## NUDT2 (Bis(5'-nucleosyl)-tetraphosphatase [asymmetrical]), Homo sapiens [P50583] (entries 1 to 271 of 542)

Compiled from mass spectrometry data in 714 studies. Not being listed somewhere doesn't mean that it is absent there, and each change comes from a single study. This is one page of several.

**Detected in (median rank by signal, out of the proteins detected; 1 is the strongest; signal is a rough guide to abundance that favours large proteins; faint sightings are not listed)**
semen | rank 420 of 1800 (1 study)
prostate tumor orthograft (Homo sapiens with Mus musculus) | rank 530 of 2700 (1 study)
germinal vesicle oocytes | rank 1000 of 6000 (1 study)
2-cell embryo | rank 1100 of 6100 (1 study)
seminal plasma | rank 420 of 780 (1 study)
MDA-MB-231-LM2 cells | rank 1200 of 5600 (1 study)
iPSC-derived midbrain dopaminergic neurons | rank 1300 of 6800 (2 studies, 780 to 1800)
mobilized peripheral blood CD34+ cells | rank 1600 of 8300 (1 study)
BT40 cells | rank 1200 of 4600 (1 study)
lymphoma cell lines | rank 1700 of 9100 (1 study)
blood | rank 1100 of 3400 (1 study)
iPSC-derived dopaminergic neurons | rank 1800 of 8800 (1 study)
LNCaP cells | rank 1500 of 6100 (6 studies, 1100 to 2500)
aortic endothelial cells | rank 1800 of 8600 (1 study)
red blood cells | rank 600 of 930 (1 study)
lung microvascular endothelial cells | rank 1400 of 4600 (1 study)
PANC-1 and stellate cell co-culture | rank 950 of 2200 (1 study)
DU145 cells | rank 1600 of 6200 (2 studies)
cardiac endothelial cells | rank 1900 of 8400 (1 study)
kidney endothelial cells | rank 1900 of 8500 (1 study)
skin organoid epidermis | rank 1800 of 7100 (1 study)
microglia | rank 1800 of 7200 (1 study)
MelJuSo cells | rank 1700 of 6700 (1 study)
placenta barrier model | rank 1800 of 7000 (1 study)
limbal epithelial stem cells | rank 1400 of 4100 (1 study)
neurons | rank 1600 of 5800 (1 study)
H4 cells | rank 1500 of 5100 (1 study)
left ventricle myocardium | rank 1100 of 2700 (1 study)
double-positive cells | rank 1700 of 5800 (1 study)
KM12SM cells | rank 1800 of 6700 (1 study)
blood outgrowth endothelial cells | rank 2000 of 8300 (1 study)
liver endothelial cells | rank 2000 of 8400 (1 study)
skin-derived mast cells | rank 1400 of 4100 (1 study)
MFM223 and MDA-MB-231 cells | rank 1800 of 6900 (1 study)
endometrium | rank 1400 of 4000 (1 study)
lung endothelial cells | rank 2100 of 8500 (1 study)
IMR-90 cells | rank 2000 of 7500 (1 study)
skin fibroblasts | rank 1600 of 5100 (4 studies, 1200 to 2300)
dental pulp stem cells | rank 1500 of 4400 (1 study)
endothelial colony forming cells | rank 2100 of 8300 (1 study)
leukemic stem/progenitor cells | rank 2100 of 7800 (1 study)
Jurkat cells | rank 1800 of 5900 (16 studies, middle half 1400 to 2400)
KMS-34 cells | rank 1600 of 4700 (1 study)
differentiated neural progenitor cells | rank 1800 of 5900 (1 study)
intestinal epithelial cell monolayers | rank 1800 of 5500 (1 study)
sperm | rank 1500 of 4000 (7 studies, 250 to 2900)
brain endothelial cells | rank 2200 of 8500 (1 study)
THP-1 cells (Homo sapiens with Mycobacterium marinum) | rank 1400 of 3100 (1 study)
UM-UC-3 cells | rank 1800 of 5200 (1 study)
KGN cells | rank 1600 of 4100 (3 studies, 1400 to 1700)
cultured adipocytes | rank 1900 of 6000 (1 study)
jejunal enteroids | rank 2100 of 6700 (1 study)
SK-OV-3 cells | rank 1800 of 4800 (3 studies, 1600 to 2800)
Panc-1 cells | rank 2000 of 6200 (6 studies, 1000 to 3000)
blood platelets | rank 1400 of 3000 (2 studies, 1000 to 1800)
skin | rank 1700 of 4200 (4 studies, 1600 to 3000)
aortic smooth muscle cells | rank 1900 of 5300 (1 study)
HMEC-1 cells | rank 1500 of 3300 (1 study)
AMO-1 cells | rank 1900 of 5300 (1 study)
trophectoderm-like cells | rank 2400 of 8600 (1 study)
bronchoalveolar lavage fluid | rank 1100 of 1800 (1 study)
iPSC-derived myoblasts | rank 2000 of 5700 (1 study)
MDA-MB-231 cells | rank 2000 of 5600 (19 studies, middle half 1700 to 2800)
CD4+ CAR-T cells | rank 1900 of 5100 (1 study)
coronary artery endothelial cells | rank 1600 of 3900 (4 studies, 1300 to 1900)
colorectal tumor | rank 2100 of 6100 (3 studies, 550 to 2200)
brain | rank 1800 of 4900 (2 studies, 980 to 2700)
HMy2.C1R cells | rank 2300 of 7700 (1 study)
T cells | rank 1900 of 5100 (3 studies, 620 to 2200)
ES-2 cells | rank 1800 of 4800 (1 study)
bronchial epithelial cells | rank 2000 of 5500 (1 study)
white matter | rank 1600 of 3600 (3 studies, 1600 to 1800)
A2780 cells | rank 2300 of 7300 (3 studies, 1500 to 3700)
right ventricle myocardium | rank 1400 of 2600 (1 study)
iPSC-derived neurons | rank 2200 of 6900 (5 studies, 1400 to 3300)
organotypic epidermis | rank 2200 of 6700 (1 study)
OV81.2 cells | rank 2300 of 7200 (1 study)
coronary artery smooth muscle cells | rank 1700 of 3800 (1 study)
THP-1 macrophages | rank 1900 of 4900 (7 studies, 1000 to 2600)
U251 cells | rank 2300 of 6600 (2 studies, 2000 to 2500)
HCC1937 cells | rank 1800 of 4100 (1 study)
paraganglioma | rank 1600 of 3500 (1 study)
platelets | rank 1600 of 3500 (5 studies, 210 to 2500)
H1299 cells | rank 2400 of 7300 (3 studies, 1700 to 4800)
skeletal muscle | rank 1700 of 3700 (2 studies, 1500 to 1800)
JSQ-3 cells | rank 1600 of 3300 (1 study)
tear fluid | rank 1600 of 3100 (4 studies, 1100 to 1900)
KM12C cells | rank 2300 of 6800 (1 study)
cortical neurons | rank 1300 of 2200 (1 study)
MDA-MB-415 cells | rank 1800 of 4000 (1 study)
A431/CCKBR cells | rank 1700 of 3500 (1 study)
ACH-3P cells | rank 1500 of 2600 (1 study)
Panc 10.05 cells | rank 2100 of 5500 (1 study)
BT-474 cells | rank 2200 of 5800 (4 studies, 1400 to 3200)
kidney | rank 2300 of 6400 (1 study)
MM.1S cells | rank 2200 of 5600 (8 studies, middle half 1500 to 2400)
SEM cells | rank 2600 of 8100 (1 study)
K029A cells | rank 2300 of 6300 (1 study)
umbilical vein endothelial cells | rank 2200 of 5600 (4 studies, 1800 to 3500)
A549 cells (Homo sapiens with Severe acute respiratory syndrome coronavirus 2) | rank 1900 of 4100 (2 studies, 1200 to 2500)
low-grade serous ovarian cancer cells | rank 1700 of 3400 (1 study)
OECM-1 cells | rank 2400 of 6700 (1 study)
CHME3 cells | rank 1800 of 3800 (1 study)
HepaRG cells | rank 1400 of 2400 (1 study)
heart left ventricle | rank 2200 of 5600 (2 studies, 2000 to 2400)
skeletal muscle fibers | rank 1300 of 2000 (1 study)
SK-N-BE(2) cells | rank 2600 of 7600 (1 study)
MCF-7 cells | rank 2400 of 6400 (19 studies, middle half 2100 to 3000)
SKM-1 cells | rank 2300 of 6000 (1 study)
THP-1 cells | rank 2000 of 4400 (13 studies, middle half 1700 to 2400)
bronchial epithelial cells (Homo sapiens with Severe acute respiratory syndrome coronavirus 2) | rank 2200 of 5400 (1 study)
internal thoracic artery endothelial cells | rank 1600 of 3000 (1 study)
A673 cells | rank 2300 of 5900 (2 studies, 2100 to 2500)
myotubes | rank 2100 of 4800 (1 study)
pancreatic duct-like organoids | rank 2200 of 5200 (2 studies, 2100 to 2300)
jejunal enterocytes | rank 2400 of 6200 (1 study)
tumor-associated macrophages | rank 2100 of 4700 (2 studies, 1000 to 3200)
cortical organoids | rank 2100 of 4900 (3 studies, 1700 to 2200)
low-density neutrophils | rank 1800 of 3200 (1 study)
mesenchymal stem cells | rank 2300 of 5400 (2 studies, 1500 to 3000)
thymus | rank 1700 of 3100 (1 study)
stem cell-derived cardiomyocyte aggregates | rank 1900 of 4000 (1 study)
brainstem | rank 2000 of 4000 (1 study)
pancreatic stellate cells | rank 2000 of 4200 (1 study)
PC-3 cells | rank 2500 of 6400 (9 studies, middle half 2200 to 2700)
HUVEC | rank 2500 of 6500 (5 studies, 1800 to 3600)
HUVEC-CS cells | rank 2400 of 5900 (1 study)
bronchial epithelial cells (Homo sapiens with Severe acute respiratory syndrome-related coronavirus) | rank 2300 of 5400 (1 study)
prostate cancer organoids | rank 2600 of 7100 (1 study)
left atrium | rank 2300 of 5300 (1 study)
hTERT RPE-1 cells | rank 2800 of 7800 (2 studies, 2300 to 3300)
pancreatic cancer cells | rank 2500 of 6300 (1 study)
colon cancer cells | rank 2500 of 6100 (1 study)
perirhinal cortex | rank 2200 of 4900 (1 study)
HaCaT cells | rank 3000 of 9000 (2 studies, 2300 to 3700)
ME-1 cells | rank 2400 of 5800 (1 study)
HCT116 cells | rank 2400 of 5700 (29 studies, middle half 1800 to 3300)
A431 cells | rank 2800 of 7900 (3 studies, 1400 to 4500)
midbrain organoids | rank 2500 of 6300 (1 study)
NCI-H1975 cells | rank 2800 of 7900 (1 study)
breast | rank 2700 of 7300 (1 study)
pluripotent stem cell-derived neurons | rank 2000 of 4100 (1 study)
NB1 cells | rank 2900 of 8300 (2 studies, 2600 to 3200)
LP-1 cells | rank 2900 of 8100 (1 study)
LN-18 cells | rank 1500 of 2300 (1 study)
jejunal mucosa | rank 2600 of 6400 (1 study)
HEK293T cells | rank 2600 of 6400 (24 studies, middle half 2200 to 4000)
premotor cortex | rank 2000 of 3700 (1 study)
bone marrow mesenchymal progenitor cells | rank 1900 of 3500 (1 study)
left ventricle | rank 2300 of 5000 (5 studies, 2000 to 2300)
Tig120 fibroblasts | rank 1900 of 3500 (1 study)
blood neutrophils | rank 2100 of 4300 (4 studies, 1800 to 2300)
soleus muscle | rank 1900 of 3600 (1 study)
pancreatic cancer cell lines | rank 1900 of 3500 (1 study)
SH-SY5Y cells | rank 2800 of 7500 (11 studies, middle half 2500 to 3300)
H441 cells | rank 2900 of 7700 (2 studies, 1900 to 3900)
WM239A cells | rank 2800 of 7200 (1 study)
OPM-2 cells | rank 2900 of 8100 (1 study)
AML cells | rank 2600 of 6200 (2 studies, 1800 to 3400)
kidney tubular epithelial cells | rank 3200 of 9200 (1 study)
THP-1 macrophages (Homo sapiens with Vaccinia virus) | rank 2800 of 7200 (1 study)
SQ20B cells | rank 1900 of 3200 (1 study)
SGBS preadipocytes | rank 1700 of 2600 (1 study)
MCF7-TR cells | rank 1900 of 3100 (1 study)
NIH:OVCAR-3 cells | rank 2300 of 4900 (1 study)
KG-1 cells | rank 2600 of 6000 (1 study)
HEK293T cells (Homo sapiens with Severe acute respiratory syndrome coronavirus 2) | rank 2400 of 5200 (1 study)
ECRF24 cells | rank 1900 of 3300 (1 study)
HL-60 cells | rank 2400 of 5400 (3 studies, 1100 to 3500)
LM3 cells | rank 2400 of 5300 (1 study)
U-87 MG cells | rank 3000 of 7900 (2 studies, 2600 to 3300)
U2OS cells | rank 2600 of 5900 (14 studies, middle half 2100 to 3000)
BJ-5ta cells | rank 2700 of 6400 (1 study)
DLD-1 cells | rank 2500 of 5600 (6 studies, 2300 to 3200)
H1792 cells | rank 1800 of 2900 (1 study)
VCaP cells | rank 2700 of 6300 (2 studies, 2600 to 2800)
MOLM-13 cells | rank 2600 of 5800 (3 studies, 1000 to 2900)
DKFZ-BT40 cells | rank 2500 of 5600 (1 study)
MRC-5 cells | rank 2300 of 4700 (2 studies, 1600 to 3000)
MCF10A cells | rank 2700 of 6400 (6 studies, 680 to 4100)
mammary epithelial and breast cancer cell lines | rank 2200 of 4300 (1 study)
nasal epithelium ALI culture | rank 2200 of 4300 (1 study)
AsPC-1 cells | rank 2500 of 5300 (2 studies, 2000 to 3000)
A549 cells (Homo sapiens with Influenza B virus) | rank 2500 of 5300 (1 study)
RD cells | rank 3000 of 7700 (2 studies, 2700 to 3300)
SaOS-2 cells | rank 2500 of 5400 (2 studies, 1800 to 3200)
HBEC3-KT cells | rank 2300 of 4600 (1 study)
SUM159PT cells | rank 2600 of 5600 (4 studies, 1700 to 4600)
stratum corneum | rank 2000 of 3500 (1 study)
THP-1 cells (Homo sapiens with Semliki Forest virus) | rank 2400 of 4900 (1 study)
HPAC cells | rank 2700 of 6100 (1 study)
articular chondrocytes | rank 2900 of 7200 (1 study)
brain microvascular endothelial cells | rank 2400 of 4900 (5 studies, 1800 to 2600)
CD8+ T cells | rank 1800 of 2800 (2 studies, 1800 to 1900)
stem cell-derived islets | rank 2400 of 4700 (1 study)
neural progenitor cells | rank 2800 of 6500 (4 studies, 1500 to 3700)
T47D cells | rank 2600 of 5600 (3 studies, 2400 to 3900)
SW1463 cells | rank 3200 of 8600 (1 study)
melanoma | rank 3000 of 7300 (3 studies, 2600 to 4600)
middle temporal gyrus | rank 2000 of 3200 (1 study)
HEL cells | rank 2600 of 5500 (1 study)
interventricular septum | rank 2600 of 5400 (1 study)
nasal epithelium ALI culture (Homo sapiens with Severe acute respiratory syndrome coronavirus 2) | rank 2300 of 4300 (1 study)
COR-L24 cells | rank 3200 of 8500 (1 study)
BLM cells | rank 3100 of 7700 (1 study)
hippocampal graft (Homo sapiens with Mus musculus) | rank 3100 of 7600 (1 study)
CD4+CCR6+ T cells | rank 2500 of 5000 (1 study)
HFF-1 cells | rank 2800 of 6500 (2 studies, 2300 to 3400)
kidney organoids | rank 2100 of 3400 (1 study)
MD55A3 cells | rank 3100 of 7700 (1 study)
high-grade glioma | rank 2400 of 4600 (1 study)
lung adenocarcinoma cells | rank 3000 of 7100 (2 studies, 2800 to 3200)
dermal fibroblasts | rank 2700 of 5700 (5 studies, 1400 to 3400)
endothelial cells | rank 2400 of 4300 (1 study)
patient-derived tumoroids | rank 2900 of 6600 (1 study)
EBC-1 cells | rank 3000 of 7100 (1 study)
RKO cells | rank 3100 of 7300 (3 studies, 2900 to 3500)
iPSC-derived cardiomyocytes | rank 2900 of 6400 (4 studies, 2400 to 3900)
NCI-H2030 cells | rank 2700 of 5600 (2 studies, 2400 to 3000)
RPE1 cells | rank 2400 of 4600 (3 studies, 1700 to 2700)
EOL-1 cells | rank 2800 of 5900 (1 study)
iPSC-derived midbrain progenitor cells | rank 3000 of 6700 (1 study)
LPS141 cells | rank 3000 of 6600 (1 study)
retinal pigment epithelium | rank 3100 of 7100 (1 study)
rectal cancer | rank 2300 of 4000 (1 study)
HEL92.1.7 cells | rank 2800 of 5800 (1 study)
frontal lobe | rank 2000 of 3000 (1 study)
myocardium | rank 2800 of 6000 (1 study)
head and neck squamous cell carcinoma tumor | rank 3500 of 9200 (1 study)
IGROV1 cells | rank 2600 of 5200 (1 study)
SD-1 cells | rank 2800 of 5700 (1 study)
monocyte-derived macrophages | rank 2800 of 5800 (5 studies, 2000 to 3600)
CD8+ T cell clones | rank 2000 of 2800 (1 study)
sensorimotor cortex | rank 2100 of 3200 (1 study)
cardiac fibroblasts | rank 2300 of 3900 (1 study)
ChiPS4 cells | rank 2300 of 3900 (1 study)
HGEK-16 gingival keratinocytes (Homo sapiens with Aggregatibacter actinomycetemcomitans) | rank 2100 of 3300 (1 study)
right atrial appendage | rank 2300 of 3900 (1 study)
RS4;11 cells | rank 2800 of 5800 (1 study)
frontal cortex | rank 2300 of 3700 (4 studies, 910 to 3600)
MKL-1 cells (Homo sapiens with Merkel cell polyomavirus) | rank 2300 of 3900 (1 study)
keratinocytes | rank 2400 of 4100 (2 studies, 2100 to 2600)
N/TERT keratinocytes | rank 2500 of 4700 (1 study)
cardiac microtissue | rank 2100 of 3300 (1 study)
medulla oblongata | rank 2000 of 2900 (1 study)
substantia nigra | rank 2600 of 5000 (2 studies, 2500 to 2700)
circulating osteoprogenitor cells | rank 2000 of 2900 (1 study)
KG-1a cells | rank 2900 of 6000 (1 study)
Ramos cells | rank 3000 of 6600 (3 studies, 2300 to 4400)
neutrophils | rank 2000 of 2900 (1 study)
A549 cells (Homo sapiens with Simian adenovirus Y25 with Severe acute respiratory syndrome coronavirus 2) | rank 3000 of 6400 (1 study)
cardiac organoids | rank 2700 of 5200 (2 studies, 2100 to 3300)
bone marrow mesenchymal stem cells | rank 2800 of 5500 (2 studies, 1300 to 4300)
anterior lens capsule | rank 2800 of 5500 (1 study)
GSC456 glioblastoma stem cells | rank 3200 of 7000 (1 study)
cholangiocytes | rank 3300 of 7500 (1 study)
OVSAHO cells | rank 2700 of 5000 (1 study)
brain organoids (Homo sapiens with Oropouche virus) | rank 2700 of 5200 (1 study)
HFF-1 cells (Homo sapiens with Monkeypox virus) | rank 2100 of 3000 (1 study)
luminal progenitor cells | rank 2900 of 5800 (1 study)
CD8+ CAR-T cells | rank 3000 of 6400 (1 study)
cerebral cortex | rank 2800 of 5500 (2 studies, 2200 to 3400)
Ewing sarcoma xenograft tumors (Homo sapiens with Mus musculus) | rank 2800 of 5600 (1 study)
NT2-D1 cells | rank 2700 of 4800 (1 study)
SK-MEL-28 cells | rank 4000 of 11000 (1 study)
gingival fibroblasts (Homo sapiens with Human alphaherpesvirus 1) | rank 2800 of 5200 (1 study)
cerebral organoids | rank 3000 of 6100 (7 studies, 1300 to 4600)
meibomian gland carcinoma cells | rank 2400 of 3800 (1 study)
A549-ACE2 cells (Homo sapiens with Severe acute respiratory syndrome coronavirus 2) | rank 2800 of 5400 (2 studies, 2800 to 2900)
HGEK-16 gingival keratinocytes (Homo sapiens with Aggregatibacter aphrophilus) | rank 2200 of 3300 (1 study)
myoblasts | rank 2200 of 3400 (1 study)